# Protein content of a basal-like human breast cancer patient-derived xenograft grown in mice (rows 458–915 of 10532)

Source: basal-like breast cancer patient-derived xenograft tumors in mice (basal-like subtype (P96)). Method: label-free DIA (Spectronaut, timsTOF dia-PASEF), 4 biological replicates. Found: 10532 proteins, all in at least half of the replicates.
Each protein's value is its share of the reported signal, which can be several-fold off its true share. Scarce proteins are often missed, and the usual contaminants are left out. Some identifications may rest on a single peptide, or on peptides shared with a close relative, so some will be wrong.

gene,accession,organism,abundance (%)
Tardbp,Q921F2,Mus musculus,0.042
PDHB,P11177,Homo sapiens,0.042
MGST2,Q99735,Homo sapiens,0.042
AIFM1,O95831,Homo sapiens,0.042
PSMD1,Q99460,Homo sapiens,0.041
COMT,P21964,Homo sapiens,0.041
RTN4,Q9NQC3,Homo sapiens,0.041
HEBP2,Q9Y5Z4,Homo sapiens,0.041
XPO5,Q9HAV4,Homo sapiens,0.041
GMPS,P49915,Homo sapiens,0.041
SFN,P31947,Homo sapiens,0.041
Rars1,Q9D0I9,Mus musculus,0.041
Mcm3,P25206,Mus musculus,0.041
COX7A2,P14406,Homo sapiens,0.041
Hspb1,P14602,Mus musculus,0.041
ME2,P23368,Homo sapiens,0.04
ATP5PD,O75947,Homo sapiens,0.04
FDPS,P14324,Homo sapiens,0.04
ANP32B,Q92688,Homo sapiens,0.04
MAP4,P27816,Homo sapiens,0.04
IMMT,Q16891,Homo sapiens,0.04
GGCT,O75223,Homo sapiens,0.04
SUPT16H,Q9Y5B9,Homo sapiens,0.04
EEF1B2,P24534,Homo sapiens,0.04
UBE2V2,Q15819,Homo sapiens,0.04
USP7,Q93009,Homo sapiens,0.04
RPL27A,P46776,Homo sapiens,0.04
Prdx2,Q61171,Mus musculus,0.04
VCL,P18206,Homo sapiens,0.039
SF3B3,Q15393,Homo sapiens,0.039
Serpinh1,P19324,Mus musculus,0.039
RNPEP,Q9H4A4,Homo sapiens,0.039
Hnrnpab,Q99020,Mus musculus,0.039
ABHD11,Q8NFV4,Homo sapiens,0.039
EIF3A,Q14152,Homo sapiens,0.039
RBM3,P98179,Homo sapiens,0.039
CLPB,Q9H078,Homo sapiens,0.039
UQCRC1,P31930,Homo sapiens,0.039
MCM5,P33992,Homo sapiens,0.039
ANXA4,P09525,Homo sapiens,0.039
Gspt1,Q8R050,Mus musculus,0.039
ADRM1,Q16186,Homo sapiens,0.039
SRP14,P37108,Homo sapiens,0.039
Psma3,O70435,Mus musculus,0.039
VPS35,Q96QK1,Homo sapiens,0.039
TIMM13,Q9Y5L4,Homo sapiens,0.039
PAFAH1B3,Q15102,Homo sapiens,0.038
STOML2,Q9UJZ1,Homo sapiens,0.038
PAPSS1,O43252,Homo sapiens,0.038
AP1B1,Q10567,Homo sapiens,0.038
ATP6V0A1,Q93050,Homo sapiens,0.038
FKBP4,Q02790,Homo sapiens,0.038
MAPRE1,Q15691,Homo sapiens,0.038
ATIC,P31939,Homo sapiens,0.038
CAPRIN1,Q14444,Homo sapiens,0.038
Pdlim5,Q8CI51,Mus musculus,0.038
PMVK,Q15126,Homo sapiens,0.038
SEC31A,O94979,Homo sapiens,0.038
POTEF,A5A3E0,Homo sapiens,0.038
CTPS1,P17812,Homo sapiens,0.038
AARS1,P49588,Homo sapiens,0.037
YWHAH,Q04917,Homo sapiens,0.037
NDUFS8,O00217,Homo sapiens,0.037
DDB1,Q16531,Homo sapiens,0.037
G6pdx,Q00612,Mus musculus,0.037
WDR1,O75083,Homo sapiens,0.037
UQCRB,P14927,Homo sapiens,0.037
PLIN3,O60664,Homo sapiens,0.037
IARS1,P41252,Homo sapiens,0.037
KIF5B,P33176,Homo sapiens,0.037
Fabp4,P04117,Mus musculus,0.037
Serpina3n,Q91WP6,Mus musculus,0.037
COPB2,P35606,Homo sapiens,0.037
Anxa4,P97429,Mus musculus,0.036
SF3B2,Q13435,Homo sapiens,0.036
NSFL1C,Q9UNZ2,Homo sapiens,0.036
ACAA2,P42765,Homo sapiens,0.036
ATP5F1C,P36542,Homo sapiens,0.036
AIMP1,Q12904,Homo sapiens,0.036
MCM7,P33993,Homo sapiens,0.036
ATP5MF,P56134,Homo sapiens,0.036
Fbln2,P37889,Mus musculus,0.036
GSTO1,P78417,Homo sapiens,0.036
IMPDH2,P12268,Homo sapiens,0.036
RBM38,Q9H0Z9,Homo sapiens,0.036
USP5,P45974,Homo sapiens,0.036
PGRMC1,O00264,Homo sapiens,0.036
Pkm,P52480,Mus musculus,0.036
ACO2,Q99798,Homo sapiens,0.035
Tln1,P26039,Mus musculus,0.035
COX5A,P20674,Homo sapiens,0.035
NDUFV2,P19404,Homo sapiens,0.035
Myh9,Q8VDD5,Mus musculus,0.035
SPTBN1,Q01082,Homo sapiens,0.035
TARS3,A2RTX5,Homo sapiens,0.035
Crip2,Q9DCT8,Mus musculus,0.035
ATP5F1D,P30049,Homo sapiens,0.035
JUP,P14923,Homo sapiens,0.035
DBN1,Q16643,Homo sapiens,0.035
NUDT21,O43809,Homo sapiens,0.035
BCAP31,P51572,Homo sapiens,0.034
SRM,P19623,Homo sapiens,0.034
EIF3CL/EIF3C,B5ME19,Homo sapiens,0.034
ABCF1,Q8NE71,Homo sapiens,0.034
VDAC2,P45880,Homo sapiens,0.034
GLOD4,Q9HC38,Homo sapiens,0.034
CNDP2,Q96KP4,Homo sapiens,0.034
GLRX3,O76003,Homo sapiens,0.034
NAGK,Q9UJ70,Homo sapiens,0.034
RBM14,Q96PK6,Homo sapiens,0.034
FARSA,Q9Y285,Homo sapiens,0.034
RPA1,P27694,Homo sapiens,0.034
SPTAN1,Q13813,Homo sapiens,0.034
ECI1,P42126,Homo sapiens,0.033
BLVRA,P53004,Homo sapiens,0.033
UBAP2L,Q14157,Homo sapiens,0.033
SRRM2,Q9UQ35,Homo sapiens,0.033
CYC1,P08574,Homo sapiens,0.033
EIF2S2,P20042,Homo sapiens,0.033
Sec22b,O08547,Mus musculus,0.033
RCC1,P18754,Homo sapiens,0.033
VAPA,Q9P0L0,Homo sapiens,0.033
PPM1G,O15355,Homo sapiens,0.033
SERPINB5,P36952,Homo sapiens,0.033
RPS21,P63220,Homo sapiens,0.033
Rpl14,Q9CR57,Mus musculus,0.033
JPT1,Q9UK76,Homo sapiens,0.033
ANXA1,P04083,Homo sapiens,0.033
ACOT13,Q9NPJ3,Homo sapiens,0.033
LCP1,P13796,Homo sapiens,0.033
FIS1,Q9Y3D6,Homo sapiens,0.033
API5,Q9BZZ5,Homo sapiens,0.033
GPD2,P43304,Homo sapiens,0.033
PSMD6,Q15008,Homo sapiens,0.032
JPT2,Q9H910,Homo sapiens,0.032
RAB6A,P20340,Homo sapiens,0.032
GPX1,P07203,Homo sapiens,0.032
Ppia,P17742,Mus musculus,0.032
USO1,O60763,Homo sapiens,0.032
SUCLG2,Q96I99,Homo sapiens,0.032
PSMD3,O43242,Homo sapiens,0.032
ADAR,P55265,Homo sapiens,0.032
ADSS2,P30520,Homo sapiens,0.032
NASP,P49321,Homo sapiens,0.032
CAPG,P40121,Homo sapiens,0.032
HMGN1,P05114,Homo sapiens,0.032
Crabp2,P22935,Mus musculus,0.032
PSPC1,Q8WXF1,Homo sapiens,0.032
NAA15,Q9BXJ9,Homo sapiens,0.032
LARS1,Q9P2J5,Homo sapiens,0.032
SEC24D,O94855,Homo sapiens,0.032
Lcp1,Q61233,Mus musculus,0.032
EZR,P15311,Homo sapiens,0.032
RUVBL2,Q9Y230,Homo sapiens,0.032
ATP5PF,P18859,Homo sapiens,0.032
ASRGL1,Q7L266,Homo sapiens,0.031
UBE2V1,Q13404,Homo sapiens,0.031
BAZ1A,Q9NRL2,Homo sapiens,0.031
FKBP3,Q00688,Homo sapiens,0.031
PSMD7,P51665,Homo sapiens,0.031
LYPLA1,O75608,Homo sapiens,0.031
MRPL12,P52815,Homo sapiens,0.031
ACTR3,P61158,Homo sapiens,0.031
EEF1E1,O43324,Homo sapiens,0.031
ASS1,P00966,Homo sapiens,0.031
EIF3F,O00303,Homo sapiens,0.031
AHSA1,O95433,Homo sapiens,0.031
AKR1A1,P14550,Homo sapiens,0.031
Tpm4,Q6IRU2,Mus musculus,0.031
RO60,P10155,Homo sapiens,0.031
RCN1,Q15293,Homo sapiens,0.031
OTUB1,Q96FW1,Homo sapiens,0.031
IDH1,O75874,Homo sapiens,0.031
Lgals1,P16045,Mus musculus,0.031
CNPY2,Q9Y2B0,Homo sapiens,0.031
RPL36,Q9Y3U8,Homo sapiens,0.031
ALYREF,Q86V81,Homo sapiens,0.031
Anxa6,P14824,Mus musculus,0.03
GSTP1,P09211,Homo sapiens,0.03
NUDC,Q9Y266,Homo sapiens,0.03
DAZAP1,Q96EP5,Homo sapiens,0.03
CTNND1,O60716,Homo sapiens,0.03
GSTK1,Q9Y2Q3,Homo sapiens,0.03
PSMB6,P28072,Homo sapiens,0.03
FARSB,Q9NSD9,Homo sapiens,0.03
MOGS,Q13724,Homo sapiens,0.03
TIA1,P31483,Homo sapiens,0.03
Hspa1b/Hspa1a,P17879,Mus musculus,0.03
PIR,O00625,Homo sapiens,0.03
DDT,P30046,Homo sapiens,0.03
HDGFL2,Q7Z4V5,Homo sapiens,0.03
HNRNPH3,P31942,Homo sapiens,0.03
Acot7,Q91V12,Mus musculus,0.03
ACADVL,P49748,Homo sapiens,0.03
Ubqln1,Q8R317,Mus musculus,0.03
RNH1,P13489,Homo sapiens,0.03
MCM4,P33991,Homo sapiens,0.03
Tgfbi,P82198,Mus musculus,0.03
NDUFA5,Q16718,Homo sapiens,0.03
Apoa4,P06728,Mus musculus,0.03
RCC2,Q9P258,Homo sapiens,0.03
PABPC4,Q13310,Homo sapiens,0.03
Lum,P51885,Mus musculus,0.029
PARK7,Q99497,Homo sapiens,0.029
NANS,Q9NR45,Homo sapiens,0.029
RANGAP1,P46060,Homo sapiens,0.029
Hp,Q61646,Mus musculus,0.029
CBR1,P16152,Homo sapiens,0.029
Kng1,O08677,Mus musculus,0.029
AKR1C1,Q04828,Homo sapiens,0.029
NDUFS3,O75489,Homo sapiens,0.029
TNPO1,Q92973,Homo sapiens,0.029
Eif5b,Q05D44,Mus musculus,0.029
Xpnpep1,Q6P1B1,Mus musculus,0.029
TARS1,P26639,Homo sapiens,0.029
CCAR2,Q8N163,Homo sapiens,0.029
HSP90AB4P,Q58FF6,Homo sapiens,0.029
Myl11,P97457,Mus musculus,0.029
AKR7A2,O43488,Homo sapiens,0.029
LSM4,Q9Y4Z0,Homo sapiens,0.029
SRP9,P49458,Homo sapiens,0.029
UCHL5,Q9Y5K5,Homo sapiens,0.029
PDHA1,P08559,Homo sapiens,0.029
IDI1,Q13907,Homo sapiens,0.029
SRSF9,Q13242,Homo sapiens,0.029
PPIH,O43447,Homo sapiens,0.029
Atp5f1b,P56480,Mus musculus,0.029
TSTD1,Q8NFU3,Homo sapiens,0.029
MB,P02144,Homo sapiens,0.029
RAB2B,Q8WUD1,Homo sapiens,0.029
TWF2,Q6IBS0,Homo sapiens,0.029
ACAT2,Q9BWD1,Homo sapiens,0.028
Prkar1a,Q9DBC7,Mus musculus,0.028
NHERF1,O14745,Homo sapiens,0.028
SEC23B,Q15437,Homo sapiens,0.028
NLN,Q9BYT8,Homo sapiens,0.028
DSG2,Q14126,Homo sapiens,0.028
Lgals3,P16110,Mus musculus,0.028
Matr3,Q8K310,Mus musculus,0.028
PPT1,P50897,Homo sapiens,0.028
PSMD12,O00232,Homo sapiens,0.028
PFDN5,Q99471,Homo sapiens,0.028
Map3k19,E9Q3S4,Mus musculus,0.028
Rplp1,P47955,Mus musculus,0.028
PYGB,P11216,Homo sapiens,0.028
SLIRP,Q9GZT3,Homo sapiens,0.028
RPRD1A,Q96P16,Homo sapiens,0.028
PFKL,P17858,Homo sapiens,0.028
CLTA,P09496,Homo sapiens,0.028
CAMK2B,Q13554,Homo sapiens,0.028
ATL3,Q6DD88,Homo sapiens,0.028
SNRPA1,P09661,Homo sapiens,0.028
EXOC4,Q96A65,Homo sapiens,0.028
COTL1,Q14019,Homo sapiens,0.027
GET3,O43681,Homo sapiens,0.027
Psmd4,O35226,Mus musculus,0.027
PLS3,P13797,Homo sapiens,0.027
Eppk1,Q8R0W0,Mus musculus,0.027
CDC37,Q16543,Homo sapiens,0.027
PGRMC2,O15173,Homo sapiens,0.027
AK2,P54819,Homo sapiens,0.027
MARS1,P56192,Homo sapiens,0.027
EIF3G,O75821,Homo sapiens,0.027
SDHB,P21912,Homo sapiens,0.027
PFDN2,Q9UHV9,Homo sapiens,0.027
PGK2,P07205,Homo sapiens,0.027
DKC1,O60832,Homo sapiens,0.027
PSMD13,Q9UNM6,Homo sapiens,0.027
CALB2,P22676,Homo sapiens,0.027
ENOPH1,Q9UHY7,Homo sapiens,0.027
DDX21,Q9NR30,Homo sapiens,0.027
SDHA,P31040,Homo sapiens,0.026
HSPH1,Q92598,Homo sapiens,0.026
KPNA6,O60684,Homo sapiens,0.026
VPS26A,O75436,Homo sapiens,0.026
TXNDC12,O95881,Homo sapiens,0.026
COPG1,Q9Y678,Homo sapiens,0.026
PSMD8,P48556,Homo sapiens,0.026
H1-5,P16401,Homo sapiens,0.026
AK1,P00568,Homo sapiens,0.026
MCM2,P49736,Homo sapiens,0.026
PKP3,Q9Y446,Homo sapiens,0.026
CHMP4B,Q9H444,Homo sapiens,0.026
SLC25A6,P12236,Homo sapiens,0.026
VRK1,Q99986,Homo sapiens,0.026
Nenf,Q9CQ45,Mus musculus,0.026
AIMP2,Q13155,Homo sapiens,0.026
STRAP,Q9Y3F4,Homo sapiens,0.026
Hadha,Q8BMS1,Mus musculus,0.026
RBP1,P09455,Homo sapiens,0.026
IARS2,Q9NSE4,Homo sapiens,0.026
PSMC4,P43686,Homo sapiens,0.026
UGGT1,Q9NYU2,Homo sapiens,0.026
Hspa4l,P48722,Mus musculus,0.026
ARL8A,Q96BM9,Homo sapiens,0.026
CDH1,P12830,Homo sapiens,0.026
DUT,P33316,Homo sapiens,0.026
CORO1B,Q9BR76,Homo sapiens,0.026
LMNB2,Q03252,Homo sapiens,0.026
NPEPPS,P55786,Homo sapiens,0.026
HSP90AA4P,Q58FG1,Homo sapiens,0.026
DCTN2,Q13561,Homo sapiens,0.025
DYNLRB1,Q9NP97,Homo sapiens,0.025
Gsn,P13020,Mus musculus,0.025
TNKS1BP1,Q9C0C2,Homo sapiens,0.025
DBNL,Q9UJU6,Homo sapiens,0.025
NSUN2,Q08J23,Homo sapiens,0.025
NSDHL,Q15738,Homo sapiens,0.025
BLVRB,P30043,Homo sapiens,0.025
Elob,P62869,Mus musculus,0.025
BPNT1,O95861,Homo sapiens,0.025
CLUH,O75153,Homo sapiens,0.025
ADH5,P11766,Homo sapiens,0.025
MTDH,Q86UE4,Homo sapiens,0.025
Cp,Q61147,Mus musculus,0.025
EFHD1,Q9BUP0,Homo sapiens,0.025
CENPB,P07199,Homo sapiens,0.025
TTLL12,Q14166,Homo sapiens,0.025
THEM6,Q8WUY1,Homo sapiens,0.025
GORASP2,Q9H8Y8,Homo sapiens,0.025
ESRP2,Q9H6T0,Homo sapiens,0.025
Dpysl4,O35098,Mus musculus,0.025
DECR1,Q16698,Homo sapiens,0.025
CAPN2,P17655,Homo sapiens,0.025
DLAT,P10515,Homo sapiens,0.025
TOP1,P11387,Homo sapiens,0.025
NDRG1,Q92597,Homo sapiens,0.025
PCLO,Q9Y6V0,Homo sapiens,0.025
SH3BGRL,O75368,Homo sapiens,0.025
NPEPL1,Q8NDH3,Homo sapiens,0.025
SLC25A1,P53007,Homo sapiens,0.025
MCM6,Q14566,Homo sapiens,0.025
AP2A1,O95782,Homo sapiens,0.025
Hdlbp,Q8VDJ3,Mus musculus,0.024
HCFC1,P51610,Homo sapiens,0.024
CSK,P41240,Homo sapiens,0.024
Comt,O88587,Mus musculus,0.024
ARPC3,O15145,Homo sapiens,0.024
HUWE1,Q7Z6Z7,Homo sapiens,0.024
Fkbp4,P30416,Mus musculus,0.024
LTA4H,P09960,Homo sapiens,0.024
RPL21,P46778,Homo sapiens,0.024
SARS1,P49591,Homo sapiens,0.024
EIF2AK2,P19525,Homo sapiens,0.024
CYB5R2,Q6BCY4,Homo sapiens,0.024
MCM3,P25205,Homo sapiens,0.024
VTA1,Q9NP79,Homo sapiens,0.024
LAD1,O00515,Homo sapiens,0.024
NIBAN2,Q96TA1,Homo sapiens,0.024
APEH,P13798,Homo sapiens,0.024
Vtn,P29788,Mus musculus,0.024
NIPSNAP2,O75323,Homo sapiens,0.024
Pvalb,P32848,Mus musculus,0.024
PTPA,Q15257,Homo sapiens,0.024
TNC,P24821,Homo sapiens,0.024
PSPH,P78330,Homo sapiens,0.024
TAF5L,O75529,Homo sapiens,0.024
DCPS,Q96C86,Homo sapiens,0.024
ATP6V1G1,O75348,Homo sapiens,0.024
PRXL2A,Q9BRX8,Homo sapiens,0.023
EIF1,P41567,Homo sapiens,0.023
ENSA,O43768,Homo sapiens,0.023
UAP1,Q16222,Homo sapiens,0.023
CLPP,Q16740,Homo sapiens,0.023
CDC5L,Q99459,Homo sapiens,0.023
TBCA,O75347,Homo sapiens,0.023
MUC1,P15941,Homo sapiens,0.023
H1-4,P43274,Mus musculus,0.023
CHD4,Q14839,Homo sapiens,0.023
Gfpt2,Q9Z2Z9,Mus musculus,0.023
Nudc,O35685,Mus musculus,0.023
GOT2,P00505,Homo sapiens,0.023
NAA50,Q9GZZ1,Homo sapiens,0.023
RPL29,P47914,Homo sapiens,0.023
Orm1,Q60590,Mus musculus,0.023
ABCF2,Q9UG63,Homo sapiens,0.023
IPO4,Q8TEX9,Homo sapiens,0.023
S100A10,P60903,Homo sapiens,0.023
DLST,P36957,Homo sapiens,0.023
CRIP2,P52943,Homo sapiens,0.023
F2,P19221,Mus musculus,0.023
NUMA1,Q14980,Homo sapiens,0.023
EIF3I,Q13347,Homo sapiens,0.023
Atp5po,Q9DB20,Mus musculus,0.023
SEC24C,P53992,Homo sapiens,0.023
TXNDC17,Q9BRA2,Homo sapiens,0.023
BBOX1,O75936,Homo sapiens,0.023
Cfl1,P18760,Mus musculus,0.023
ACOT1,Q86TX2,Homo sapiens,0.022
CARHSP1,Q9Y2V2,Homo sapiens,0.022
CLIC4,Q9Y696,Homo sapiens,0.022
LONP1,P36776,Homo sapiens,0.022
UCHL3,P15374,Homo sapiens,0.022
ETFB,P38117,Homo sapiens,0.022
CYB5R1,Q9UHQ9,Homo sapiens,0.022
DNAJB1,P25685,Homo sapiens,0.022
PSMD5,Q16401,Homo sapiens,0.022
SLC25A11,Q02978,Homo sapiens,0.022
CPNE3,O75131,Homo sapiens,0.022
MSH2,P43246,Homo sapiens,0.022
ACBD3,Q9H3P7,Homo sapiens,0.022
ARL6IP5,O75915,Homo sapiens,0.022
NBPF15,Q8N660,Homo sapiens,0.022
NOMO3,P69849,Homo sapiens,0.022
EIF5B,O60841,Homo sapiens,0.022
Hsph1,Q61699,Mus musculus,0.022
NARS1,O43776,Homo sapiens,0.022
DNAJA3,Q96EY1,Homo sapiens,0.022
SRRM1,Q8IYB3,Homo sapiens,0.022
SLC12A2,P55011,Homo sapiens,0.022
CAST,P20810,Homo sapiens,0.022
COPS4,Q9BT78,Homo sapiens,0.022
Itih4,A6X935,Mus musculus,0.022
SF3A1,Q15459,Homo sapiens,0.022
ERP44,Q9BS26,Homo sapiens,0.022
Top2b,Q64511,Mus musculus,0.022
Tomm22,Q9CPQ3,Mus musculus,0.022
SMARCA5,O60264,Homo sapiens,0.021
NDUFA9,Q16795,Homo sapiens,0.021
DNM1L,O00429,Homo sapiens,0.021
PDCD6,O75340,Homo sapiens,0.021
PPL,O60437,Homo sapiens,0.021
AHNAK2,Q8IVF2,Homo sapiens,0.021
ANXA7,P20073,Homo sapiens,0.021
Gdi2,Q61598,Mus musculus,0.021
ERLIN2,O94905,Homo sapiens,0.021
ACAA1,P09110,Homo sapiens,0.021
MEMO1,Q9Y316,Homo sapiens,0.021
EMD,P50402,Homo sapiens,0.021
NAA10,P41227,Homo sapiens,0.021
Serpinc1,P32261,Mus musculus,0.021
BCLAF1,Q9NYF8,Homo sapiens,0.021
PAK2,Q13177,Homo sapiens,0.021
Anxa5,P48036,Mus musculus,0.021
S100a10,P08207,Mus musculus,0.021
THBS1,P07996,Homo sapiens,0.021
PREP,P48147,Homo sapiens,0.021
GCN1,Q92616,Homo sapiens,0.021
Ndufs1,Q91VD9,Mus musculus,0.021
PRRC2C,Q9Y520,Homo sapiens,0.021
Tpi1,P17751,Mus musculus,0.021
SRSF11,Q05519,Homo sapiens,0.021
EIF5,P55010,Homo sapiens,0.021
SORD,Q00796,Homo sapiens,0.021
SARG,Q9BW04,Homo sapiens,0.021
TRIM25,Q14258,Homo sapiens,0.021
POTEI,P0CG38,Homo sapiens,0.021
AFDN,P55196,Homo sapiens,0.021
Etfb,Q9DCW4,Mus musculus,0.02
Uhrf2,Q7TMI3,Mus musculus,0.02
ARHGEF2,Q92974,Homo sapiens,0.02
MMUT,P22033,Homo sapiens,0.02
VAPB,O95292,Homo sapiens,0.02
RALY,Q9UKM9,Homo sapiens,0.02
RBM4,Q9BWF3,Homo sapiens,0.02
SEC13,P55735,Homo sapiens,0.02
FLAD1,Q8NFF5,Homo sapiens,0.02
NIPSNAP1,Q9BPW8,Homo sapiens,0.02